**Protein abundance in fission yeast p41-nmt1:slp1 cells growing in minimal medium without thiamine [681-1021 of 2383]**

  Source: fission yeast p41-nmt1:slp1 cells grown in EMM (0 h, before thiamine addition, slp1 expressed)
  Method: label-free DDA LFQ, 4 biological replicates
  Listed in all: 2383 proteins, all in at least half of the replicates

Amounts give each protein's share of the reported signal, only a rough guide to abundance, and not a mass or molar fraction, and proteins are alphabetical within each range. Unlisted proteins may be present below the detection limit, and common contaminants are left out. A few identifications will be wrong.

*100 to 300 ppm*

| Gene name | Name |
| --- | --- |
| ada1 | AMP deaminase |
| aes1 | Antisense-enhancing sequence 1 |
| apl4 | AP-1 complex subunit gamma-1 |
| arg3 | Ornithine carbamoyltransferase, mitochondrial |
| asl1 | Alkali-sensitive linkage protein 1 |
| atp5 | ATP synthase subunit 5, mitochondrial |
| bag102 | BAG family molecular chaperone regulator 1B |
| brr2 | Pre-mRNA-splicing factor brr2 |
| byr3 | Cellular nucleic acid-binding protein homolog |
| cam2 | Myosin 1 light chain cam2 |
| ccr1 | NADPH--cytochrome P450 reductase |
| cki3 | Casein kinase I homolog 3 |
| clc1 | Clathrin light chain |
| cta1 | Catalase |
| cym1 | Presequence protease, mitochondrial |
| dis2 | Serine/threonine-protein phosphatase PP1-1 |
| erg25 | C-4 methylsterol oxidase erg25 |
| erm1 | Putative endoplasmic reticulum metallopeptidase 1 |
| exo2 | 5'-3' exoribonuclease 1 |
| fio1 | Iron transport multicopper oxidase fio1 |
| gcs1 | Glutamate--cysteine ligase |
| gdi1 | Probable secretory pathway GDP dissociation inhibitor 1 |
| glo1 | Lactoylglutathione lyase |
| glo3 | ADP-ribosylation factor GTPase-activating protein glo3 |
| gls2 | Glucosidase 2 subunit alpha |
| gsk3 | Protein kinase gsk3 |
| gst2 | Glutathione S-transferase 2 |
| gtp1 | GTP-binding protein 1 |
| hem3 | Porphobilinogen deaminase |
| hhp1 | Casein kinase I homolog hhp1 |
| hnt1 | Adenosine 5'-monophosphoramidase hnt1 |
| idh2 | Isocitrate dehydrogenase [NAD] subunit 2, mitochondrial |
| imp4 | U3 small nucleolar ribonucleoprotein protein imp4 |
| isn1 | IMP-specific 5'-nucleotidase 1 |
| kap104 | Importin subunit beta-2 |
| kap109 | Importin-alpha re-exporter |
| kes1 | Protein kes1 |
| lap2 | Leucine aminopeptidase 2 |
| lcb2 | Serine palmitoyltransferase 2 |
| lia1 | Deoxyhypusine hydroxylase |
| lsm7 | LSM complex subunit lsm7 |
| lvs1 | Beige protein homolog 1 |
| mcm3 | DNA replication licensing factor mcm3 |
| mge1 | GrpE protein homolog, mitochondrial |
| mnn9 | Mannan polymerase complex subunit mnn9 |
| mpd2 | GYF domain-containing protein mpd2 |
| mtd1 | Methylenetetrahydrofolate dehydrogenase [NAD(+)] |
| mtr1 | Ribosome quality control complex subunit 2 |
| nog2 | Nucleolar GTP-binding protein 2 |
| ntf2 | Nuclear transport factor 2 |
| nup61 | Nucleoporin nup61 |
| ogm2 | Dolichyl-phosphate-mannose--protein mannosyltransferase 2 |
| ost1 | Dolichyl-diphosphooligosaccharide--protein glycosyltransferase subunit 1 |
| ost3 | Dolichyl-diphosphooligosaccharide--protein glycosyltransferase subunit 3 |
| pam1 | Probable proteasome subunit beta type-6 |
| pan1 | Actin cytoskeleton-regulatory complex protein pan1 |
| pdc2 | Deadenylation-dependent mRNA-decapping factor pdc2 |
| pex11 | Peroxisomal biogenesis factor 11 |
| pho1 | Acid phosphatase |
| pla1 | Poly(A) polymerase pla1 |
| pmi40 | Mannose-6-phosphate isomerase |
| pom1 | DYRK-family kinase pom1 |
| prp43 | Probable pre-mRNA-splicing factor ATP-dependent RNA helicase prp43 |
| psi1 | Protein psi1 |
| psy1 | Syntaxin-like protein psy1 |
| pts1 | Probable proteasome subunit beta type-5 |
| qcr9 | Cytochrome b-c1 complex subunit 9 |
| rga8 | Rho-GTPase-activating protein 8 |
| rim1 | Single-stranded DNA-binding protein rim1, mitochondrial |
| rip1 | Cytochrome b-c1 complex subunit Rieske, mitochondrial |
| rlp7 | Large ribosomal subunit protein uL30A |
| rpb1 | DNA-directed RNA polymerase II subunit rpb1 |
| rpb2 | DNA-directed RNA polymerase II subunit RPB2 |
| rpb8 | DNA-directed RNA polymerases I, II, and III subunit RPABC3 |
| rpc40 | DNA-directed RNA polymerases I and III subunit RPAC1 |
| rpl3002 | Large ribosomal subunit protein eL30B |
| rpn10 | 26S proteasome regulatory subunit rpn10 |
| rpn11 | 26S proteasome regulatory subunit rpn11 |
| rrp12 | Putative ribosomal RNA-processing protein 12 |
| sck1 | Serine/threonine-protein kinase sck1 |
| sec13 | Protein transport protein sec13 |
| sec17 | Probable vesicular-fusion protein sec17 homolog |
| sec232 | Protein transport protein sec23-2 |
| sec61 | Protein transport protein sec61 subunit alpha |
| SPAC11D3.02c | UPF0039 protein C11D3.02c |
| SPAC12B10.02c | Uncharacterized protein C12B10.02c |
| SPAC13C5.01c | Probable proteasome subunit alpha type-3 |
| SPAC1565.05 | Uncharacterized protein C1565.05 |
| SPAC17H9.12c | Uncharacterized FAD-binding protein C17H9.12c |
| SPAC1805.16c | Putative purine nucleoside phosphorylase |
| SPAC1851.02 | Uncharacterized acyltransferase C1851.02 |
| SPAC1B2.03c | Putative fatty acid elongase 1 |
| SPAC20G8.04c | Probable electron transfer flavoprotein-ubiquinone oxidoreductase, mitochondrial |
| SPAC22F8.05 | Putative alpha,alpha-trehalose-phosphate synthase [UDP-forming] 100 kDa subunit |
| SPAC24H6.13 | Uncharacterized membrane protein C24H6.13 |
| SPAC30C2.08 | CUB1 family protein C30C2.08 |
| SPAC4H3.07c | Putative thiosulfate sulfurtransferase, mitochondrial |
| SPAC644.05c | Probable deoxyuridine 5'-triphosphate nucleotidohydrolase |
| SPAC6B12.04c | Uncharacterized aminotransferase C6B12.04c |
| SPAC806.04c | Damage-control phosphatase SPAC806.04c |
| SPAC926.08c | Ribosome production factor 2 homolog |
| SPAPYUK71.03c | Uncharacterized protein PYUK71.03c |
| SPBC1105.01 | Uncharacterized protein C1105.01 |
| SPBC12C2.11 | Probable glutamine--fructose-6-phosphate aminotransferase [isomerizing] |
| SPBC1539.07c | Probable S-(hydroxymethyl)glutathione dehydrogenase 1 |
| SPBC215.11c | Uncharacterized oxidoreductase C215.11c |
| SPBC21C3.15c | Putative aldehyde dehydrogenase-like protein C21C3 |
| SPBC21H7.03c | Thiamine-repressible acid phosphatase SPBC21H7.03c |
| SPBC23E6.06c | 3,4-dihydroxy-2-butanone 4-phosphate synthase |
| SPBC28F2.11 | HMG box-containing protein C28F2.11 |
| SPBC29A10.16c | Probable cytochrome b5 1 |
| SPBC29A3.09c | Uncharacterized ABC transporter ATP-binding protein C29A3.09c |
| SPBC31F10.16 | Uncharacterized protein C31F10.16 |
| SPBC3D6.06c | Ribose-phosphate pyrophosphokinase 5 |
| SPBC3D6.13c | Uncharacterized protein C3D6.13c |
| SPBC56F2.08c | Pumilio domain-containing protein C56F2.08c |
| SPBC577.10 | Probable proteasome subunit beta type-7 |
| SPBC8E4.01c | Putative inorganic phosphate transporter C8E4.01c |
| SPBC8E4.04 | Uncharacterized oxidoreductase C8E4.04 |
| SPCC550.11 | Probable importin c550.11 |
| SPCC553.06 | Uncharacterized protein C553.06 |
| SPCC737.06c | Putative glutamate--cysteine ligase regulatory subunit |
| SPCC794.03 | Uncharacterized amino-acid permease C794.03 |
| SPCC794.11c | ENTH domain-containing protein C794.11c |
| SPCC825.01 | Uncharacterized ABC transporter ATP-binding protein C825.01 |
| spn3 | Septin homolog spn3 |
| spp27 | Upstream activation factor subunit spp27 |
| spp42 | Pre-mRNA-splicing factor spp42 |
| spt5 | Transcription elongation factor spt5 |
| srp1 | Pre-mRNA-splicing factor srp1 |
| srp54 | Signal recognition particle subunit SRP54 |
| svf1 | Ceramide-binding protein svf1 |
| tif225 | Translation initiation factor eIF2B subunit epsilon |
| tif6 | Eukaryotic translation initiation factor 6 |
| tim44 | Mitochondrial import inner membrane translocase subunit tim44 |
| tom20 | Mitochondrial import receptor subunit tom20 |
| tpp2 | Tripeptidyl-peptidase 2 homolog |
| twf1 | Twinfilin |
| ubc4 | Ubiquitin-conjugating enzyme E2 4 |
| ubx3 | UBX domain-containing protein 3 |
| vma13 | V-type proton ATPase subunit H |
| vma5 | V-type proton ATPase subunit C |
| ykt6 | Synaptobrevin homolog ykt6 |
| ypt5 | GTP-binding protein ypt5 |

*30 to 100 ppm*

| Gene | Name |
| --- | --- |
| ach1 | Acetyl-CoA hydrolase |
| acp1 | F-actin-capping protein subunit alpha |
| adh4 | Alcohol dehydrogenase 4 |
| alo1 | D-arabinono-1,4-lactone oxidase |
| ams1 | Alpha-mannosidase |
| anp1 | Mannan polymerase II complex anp1 subunit |
| ape4 | Aspartyl aminopeptidase 1 |
| apl5 | AP-3 complex subunit delta |
| apm4 | AP-2 complex subunit mu |
| arx1 | Probable metalloprotease arx1 |
| asp1 | Inositol hexakisphosphate and diphosphoinositol-pentakisphosphate kinase |
| atp14 | ATP synthase subunit H, mitochondrial |
| bgs1 | 1,3-beta-glucan synthase component bgs1 |
| bms1 | Ribosome biogenesis protein bms1 |
| brx1 | Ribosome biogenesis protein brx1 |
| cdc37 | Hsp90 co-chaperone Cdc37 |
| cfr1 | Cell fusion protein cfr1 |
| cox12 | Cytochrome c oxidase subunit 12, mitochondrial |
| crd1 | Cardiolipin synthase (CMP-forming) / mitochondrial hydrolase fusion protein |
| cut15 | Importin subunit alpha-1 |
| dbp9 | ATP-dependent RNA helicase dbp9 |
| def1 | RNA polymerase II degradation factor 1 |
| dis3 | Exosome complex exonuclease dis3 |
| dnm1 | Dynamin-related protein dnm1 |
| dph5 | Diphthine methyl ester synthase |
| edc3 | Enhancer of mRNA-decapping protein 3 |
| emc1 | ER membrane protein complex subunit 1 |
| erg12 | Mevalonate kinase |
| fft3 | ATP-dependent helicase fft3 |
| fma1 | Methionine aminopeptidase 1 |
| fsf1 | Sideroflexin fsf1 |
| gar1 | H/ACA ribonucleoprotein complex subunit gar1 |
| gas5 | 1,3-beta-glucanosyltransferase gas5 |
| gde1 | Glycerophosphocholine phosphodiesterase gde1 |
| get4 | Golgi to ER traffic protein 4 |
| ght5 | High-affinity glucose transporter ght5 |
| ght8 | Probable high-affinity hexose transporter ght8, mitochondrial |
| glo2 | Probable hydroxyacylglutathione hydrolase glo2 |
| gst3 | Glutathione S-transferase 3 |
| hdd1 | 5'-deoxynucleotidase hdd1 |
| hem12 | Uroporphyrinogen decarboxylase |
| hmt1 | Heavy metal tolerance protein |
| hob1 | Protein hob1 |
| isp6 | Sexual differentiation process putative subtilase-type proteinase isp6 |
| kgd2 | Probable dihydrolipoyllysine-residue succinyltransferase component of 2-oxoglutarate dehydrogenase complex, mitochondrial |
| lcb1 | Serine palmitoyltransferase 1 |
| lsm1 | LSM1-LSM7 complex subunit lsm1 |
| lsm2 | LSM complex subunit lsm2 |
| lsm3 | LSM complex subunit lsm3 |
| mac1 | Membrane-anchored protein 1 |
| mdm28 | LETM1 domain-containing protein mdm28, mitochondrial |
| mep33 | mRNA export protein 33 |
| met11 | Methylenetetrahydrofolate reductase 2 |
| mic60 | MICOS complex subunit mic60 |
| mis3 | KRR1 small subunit processome component homolog |
| mkt1 | Post-transcriptional regulator mkt1 |
| mra1 | Ribosomal RNA small subunit methyltransferase mra1 |
| mri1 | Methylthioribose-1-phosphate isomerase |
| mrpl12 | Large ribosomal subunit protein bL12m |
| mrpl51 | Large ribosomal subunit protein mL43 |
| mrt4 | Ribosome assembly factor mrt4 |
| mss116 | ATP-dependent RNA helicase mss116, mitochondrial |
| mtr4 | ATP-dependent RNA helicase mtr4 |
| mug190 | Meiotically up-regulated gene 190 protein |
| ndk1 | Nucleoside diphosphate kinase |
| nmd3 | 60S ribosomal export protein nmd3 |
| nop2 | 25S rRNA (cytosine-C(5))-methyltransferase nop2 |
| nsp1 | Nucleoporin nsp1 |
| ntp1 | Cytosolic neutral trehalase |
| nup186 | Nucleoporin nup186 |
| nup189 | Nucleoporin nup189 |
| nup60 | Nucleoporin nup60 |
| nup85 | Nucleoporin nup85 |
| nxt3 | Putative G3BP-like protein |
| oaa1 | Oxaloacetate tautomerase oaa1, mitochondrial |
| obp1 | Oxysterol-binding protein-like protein 1 |
| ogm4 | Dolichyl-phosphate-mannose--protein mannosyltransferase 4 |
| osm1 | Fumarate reductase |
| phb1 | Prohibitin-1 |
| phb2 | Prohibitin-2 |
| pho88 | SRP-independent targeting protein 3 homolog |
| pi048 | Uncharacterized alpha-1,2-galactosyltransferase C8D2.17 |
| plb3 | Probable lysophospholipase 3 |
| ppa2 | Major serine/threonine-protein phosphatase PP2A-2 catalytic subunit |
| ppe1 | Serine/threonine-protein phosphatase ppe1 |
| ppk29 | Serine/threonine-protein kinase ppk29 |
| ppp1 | Pescadillo homolog |
| ppr8 | Pentatricopeptide repeat-containing protein 8, mitochondrial |
| ppt1 | Serine/threonine-protein phosphatase T |
| pre10 | Probable proteasome subunit alpha type-7 |
| pro3 | Pyrroline-5-carboxylate reductase |
| prp39 | Pre-mRNA-processing factor 39 |
| ptr1 | E3 ubiquitin-protein ligase ptr1 |
| pub1 | E3 ubiquitin-protein ligase pub1 |
| puf6 | Pumilio homology domain family member 6 |
| pup1 | Probable proteasome subunit beta type-2 |
| pus1 | tRNA pseudouridine synthase 1 |
| rcf2 | Respiratory supercomplex factor 2 homolog C1565.01 |
| rho1 | GTP-binding protein rho1 |
| rkr1 | E3 ubiquitin-protein ligase listerin |
| rmt3 | Ribosomal protein arginine N-methyltransferase rmt3 |
| rpl102 | Large ribosomal subunit protein uL1A |
| rpl2502 | Large ribosomal subunit protein uL23B |
| rpl4302 | Large ribosomal subunit protein eL43B |
| rrb1 | Ribosome assembly protein rrb1 |
| ryh1 | GTP-binding protein ryh1 |
| sdo1 | Ribosome maturation protein sdo1 |
| sec63 | Translocation protein sec63 |
| skb1 | Protein arginine N-methyltransferase skb1 |
| sla1 | Actin cytoskeleton-regulatory complex protein sla1 |
| slm1 | Cytoskeletal signaling protein slm1 |
| sly1 | Protein sly1 |
| smi1 | Cell wall biosynthesis/cell cycle regulator smi1 |
| SPAC1142.04 | Uncharacterized NOC2 family protein C1142.04 |
| SPAC1486.06 | Probable nicotinate phosphoribosyltransferase |
| SPAC15E1.04 | Probable thymidylate synthase |
| SPAC1687.21 | Probable phosphatase C1687.21 |
| SPAC17A2.02c | Uncharacterized TLC domain-containing protein C17A2.02c |
| SPAC17A5.13 | GTP cyclohydrolase 1 |
| SPAC17H9.13c | Probable glutamate 5-kinase |
| SPAC1805.02c | Probable electron transfer flavoprotein subunit beta |
| SPAC19B12.01 | TPR repeat-containing protein C19B12.01 |
| SPAC1B3.01c | Uracil phosphoribosyltransferase 1 |
| SPAC1F3.05 | Probable ADP-ribosylation factor-binding protein C1F3.05 |
| SPAC20G4.01 | ABC transporter domain-containing protein C20G4.01 |
| SPAC227.05 | Probable prefoldin subunit 4 |
| SPAC23D3.12 | Putative inorganic phosphate transporter C23D3.12 |
| SPAC24C9.08 | Uncharacterized carboxypeptidase C24C9.08 |
| SPAC25B8.10 | Uncharacterized methyltransferase-like C25B8.10 |
| SPAC27D7.06 | Probable electron transfer flavoprotein subunit alpha, mitochondrial |
| SPAC2E11.17 | Uncharacterized protein UNK4.17 |
| SPAC3A11.10c | Uncharacterized dipeptidase C3A11.10c |
| SPAC3A11.11c | Uncharacterized oxidoreductase C3A11.11c |
| SPAC3A12.13c | Probable eukaryotic translation initiation factor 3 subunit J |
| SPAC3G6.03c | dTTP/UTP pyrophosphatase |
| SPAC3H8.02 | CRAL-TRIO domain-containing protein C3H8.02 |
| SPAC4A8.14 | Ribose-phosphate pyrophosphokinase 1 |
| SPAC4G9.12 | Probable gluconokinase |
| SPAC4H3.01 | Uncharacterized J domain-containing protein C4H3.01 |
| SPAC8C9.04 | Meiotically up-regulated protein C8C9.04 |
| SPAC8F11.04 | Putative ribosome biogenesis protein C8F11.04 |
| SPAC9.02c | Uncharacterized N-acetyltransferase C9.02c |
| SPAC922.07c | Putative aldehyde dehydrogenase-like protein C922.07c |
| SPAC9E9.04 | Uncharacterized protein C9E9.04 |
| SPBC12C2.04 | Uncharacterized protein C12C2.04 |
| SPBC15D4.09c | Probable cystathionine gamma-synthase |
| SPBC1604.04 | Uncharacterized mitochondrial carrier C1604.04 |
| SPBC18E5.01 | Uncharacterized protein C18E5.01 |
| SPBC18E5.07 | Uncharacterized serine-rich protein C18E5.07 |
| SPBC19G7.17 | Uncharacterized protein C19G7.17 |
| SPBC21C3.14c | Uncharacterized protein C21C3.14c |
| SPBC28F2.08c | Putative ERAD-associated E3 ubiquitin-protein ligase component |
| SPBC2D10.11c | Putative nucleosome assembly protein C2D10.11C |
| SPBC2G5.01 | UPF0674 endoplasmic reticulum membrane protein C2G5.01 |
| SPBC3B8.09 | Uncharacterized protein C3B8.09 |
| SPBC3D6.12 | Uncharacterized WD repeat-containing protein C3D6.12 |
| SPBC428.15 | Uncharacterized GTP-binding protein C428.15 |
| SPBC83.13 | Uncharacterized mitochondrial carrier C83.13 |
| SPBC887.17 | Putative xanthine/uracil permease C887.17 |
| SPBC8E4.03 | Putative agmatinase 2 |
| SPCC1223.09 | Uricase |
| SPCC126.08c | L-type lectin-like domain-containing protein C126.08c |
| SPCC1450.12 | PX domain-containing protein C1450.12 |
| SPCC14G10.04 | Uncharacterized protein C14G10.04 |
| SPCC1620.08 | Succinate--CoA ligase [ADP-forming] subunit beta, mitochondrial |
| SPCC1672.07 | U3 small nucleolar RNA-associated protein 21 homolog |
| SPCC1795.05c | Uridylate kinase |
| SPCC306.02c | PRA1-like protein |
| spe1 | Ornithine decarboxylase |
| srp101 | Signal recognition particle receptor subunit alpha homolog |
| ssb1 | Replication factor A protein 1 |
| ssd1 | Succinate-semialdehyde dehydrogenase [NADP(+)] 1 |
| str3 | Cystathionine beta-lyase |
| stt4 | Phosphatidylinositol 4-kinase stt4 |
| sty1 | Mitogen-activated protein kinase sty1 |
| thi9 | Thiamine transporter thi9 |
| tif223 | Translation initiation factor eIF2B subunit gamma |
| tif412 | ATP-dependent RNA helicase fal1 |
| tif452 | Eukaryotic translation initiation factor 4E-2 |
| tma20 | Translation machinery-associated protein 20 |
| tpr1 | Tetratricopeptide repeat protein 1 |
| trm112 | Multifunctional methyltransferase subunit trm112 |
| trp4 | Anthranilate phosphoribosyltransferase |
| tub1 | Tubulin alpha-2 chain |
| ubc13 | Ubiquitin-conjugating enzyme E2 13 |
| ubp5 | Ubiquitin carboxyl-terminal hydrolase 5 |
| ucp8 | UBA domain-containing protein 8 |
| utp17 | U3 small nucleolar RNA-associated protein 17 |
| utp20 | U3 small nucleolar RNA-associated protein 20 |
| vma6 | V-type proton ATPase subunit d |
| vps1302 | Intermembrane lipid transfer protein vps1302 |
| vps74 | Vacuolar protein sorting-associated protein 74 |
| xks1 | Xylulose kinase |
| ypt2 | GTP-binding protein ypt2 |
| ypt7 | Ypt/Rab-type GTPase ypt7 |
| yta12 | Mitochondrial inner membrane m-AAA protease component yta12 |
| ytm1 | Ribosome biogenesis protein ytm1 |